# BGAL1 (Beta-galactosidase 1), Arabidopsis thaliana

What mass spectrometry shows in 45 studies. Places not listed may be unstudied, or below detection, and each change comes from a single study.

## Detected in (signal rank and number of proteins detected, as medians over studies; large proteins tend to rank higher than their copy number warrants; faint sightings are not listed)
• seedling (Arabidopsis thaliana with Actinacidiphila cocklensis)	rank 730 of 2400 (1 study)
• seedling (Arabidopsis thaliana with Actinacidiphila bryophytorum)	rank 750 of 2400 (1 study)
• leaf epidermis	rank 940 of 3700 (1 study)
• shoot	rank 1200 of 4800 (4 studies, 840 to 1500)
• leaf epidermis (Arabidopsis thaliana with Fusarium graminearum)	rank 1100 of 3600 (1 study)
• leaf	rank 1100 of 3200 (6 studies, 40 to 1900)
• seedling	rank 1300 of 4200 (14 studies, middle half 1000 to 2200)
• rosette	rank 1300 of 3800 (3 studies, 910 to 1600)
• cell suspension culture	rank 1700 of 4800 (1 study)
• root	rank 2200 of 6600 (5 studies, 1600 to 5100)
• whole plant	rank 2100 of 4600 (5 studies, 370 to 2700)
• cultured cells	rank 2500 of 5100 (2 studies, 2100 to 2800)

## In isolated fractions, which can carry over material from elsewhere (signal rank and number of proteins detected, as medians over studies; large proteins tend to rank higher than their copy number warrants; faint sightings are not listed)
• rosette, apoplast	rank 62 of 820 (1 study)
• leaf apoplast, apoplastic fluid	rank 120 of 1400 (2 studies, 33 to 200)
• leaf apoplast, apoplastic fluid (Arabidopsis thaliana with Albugo candida)	rank 220 of 2000 (1 study)
• leaf apoplast, apoplastic fluid (Arabidopsis thaliana with Albugo laibachii)	rank 250 of 2000 (1 study)
• leaf, cell wall	rank 460 of 2300 (1 study)

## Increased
• phosphate vs phosphate-starved, in Arabidopsis thaliana suspension cell cultures: 2.2-fold (n=4)
• phosphate vs phosphite, in Arabidopsis thaliana suspension cell cultures: 1.7-fold (n=4)
• deg1 mutant vs wild type, normal light, in leaves of 5-week-old Arabidopsis thaliana Col-0 plants: 2.2-fold (n=4)
• deg158 triple mutant vs wild type, normal light, in leaves of 5-week-old Arabidopsis thaliana Col-0 plants: 2.3-fold (n=4)
• 150 mM NaCl (24 h) vs control medium, in roots of 21-day-old Arabidopsis thaliana Col-0 seedlings: 3.1-fold (n=3)
• lincomycin vs untreated, in Col-0, in 6-day-old Arabidopsis thaliana Col-0 seedlings: 1.8-fold (n=3)
• lincomycin vs untreated, in gun1-102 mutant, in 6-day-old Arabidopsis thaliana gun1-102 mutant seedlings: 2.2-fold (n=3)
• 48 h phosphate resupply vs continued phosphate starvation, in shoots of Arabidopsis thaliana seedlings: 2.5-fold (n=4)
• carbon starvation vs control with carbon, in Arabidopsis thaliana Col-0 plants: 11-fold (n=4)
• carbon starvation vs control with carbon, in atg5 knockout, in Arabidopsis thaliana plants: 14-fold (n=4)
• carbon starvation vs control with carbon, in atg7 knockout, in Arabidopsis thaliana plants: 26-fold (n=4)
• carbon starvation vs control with carbon, in atg8 nine-gene mutant, in Arabidopsis thaliana plants: 29-fold (n=4)

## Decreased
• pNHP1 line vs wild type, in leaves of 28-day-old Arabidopsis thaliana plants: 1.8-fold (n=3)
• pNHP2 line vs wild type, in leaves of 28-day-old Arabidopsis thaliana plants: 2.3-fold (n=3)
• gnat7 knockout vs wild type, in rosette leaves of 7-week-old Arabidopsis thaliana Col-0 plants grown in short days: 1.5-fold (n=4)
• cold acclimation vs non-acclimated, in apoplastic cell wall-associated proteins extracted with CaCl2 from rosettes of Arabidopsis thaliana accession Col-0: 1.8-fold (n=4)
• cold acclimation vs non-acclimated, in apoplastic cell wall-associated proteins extracted with CaCl2 from rosettes of Arabidopsis thaliana accession N14: 2.3-fold (n=4)
• rof1 rof2 double mutant vs wild type, both at 22 °C, in rof1 rof2 double mutant Arabidopsis thaliana seedlings vs wild-type Arabidopsis thaliana seedlings: 2.7-fold (n=3)
• snap33-1 mutant vs wild type, in 12-day-old Arabidopsis thaliana seedlings: 1.9-fold (n=3)
• var1-1 mutant vs wild type, at 22 °C, in whole Arabidopsis thaliana plants: 1.9-fold (n=3)
• var1-1 mutant vs wild type, under cold stress at 12 °C, in whole Arabidopsis thaliana plants: 1.6-fold (n=3)
• nitrogen starvation vs control with nitrogen, in Arabidopsis thaliana Col-0 plants: 5.3-fold (n=4)
• nitrogen starvation vs control with nitrogen, in atg5 knockout, in Arabidopsis thaliana plants: 6.6-fold (n=4)
• nitrogen starvation vs control with nitrogen, in atg7 knockout, in Arabidopsis thaliana plants: 6.5-fold (n=4)
• nitrogen starvation vs control with nitrogen, in atg8 nine-gene mutant, in Arabidopsis thaliana plants: 4.4-fold (n=4)

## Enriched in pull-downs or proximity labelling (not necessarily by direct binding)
• AtGRP7 RNA bait pull-down vs empty beads, in AtGRP7 RNA-bait pull-downs from nuclear protein extract of Arabidopsis thaliana seedlings vs empty-bead pull-downs from nuclear protein extract of Arabidopsis thaliana seedlings: 4.2-fold (n=4)
• AHA-labelled click enrichment vs no-AHA control, in click-enriched newly synthesized proteins from Arabidopsis thaliana seedlings: 3.7-fold (n=4)